Canis lupus DES (Desmin)

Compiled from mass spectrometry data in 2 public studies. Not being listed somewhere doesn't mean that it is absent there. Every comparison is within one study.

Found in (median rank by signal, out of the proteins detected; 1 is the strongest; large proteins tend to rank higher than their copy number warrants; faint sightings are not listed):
- mammary tumor  rank 210 of 2000 (1 study)

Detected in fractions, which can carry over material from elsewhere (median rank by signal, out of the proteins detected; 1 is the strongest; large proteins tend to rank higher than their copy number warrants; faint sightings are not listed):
- duodenum, mucus  rank 740 of 3300 (1 study)
- jejunum, mucus  rank 890 of 3500 (1 study)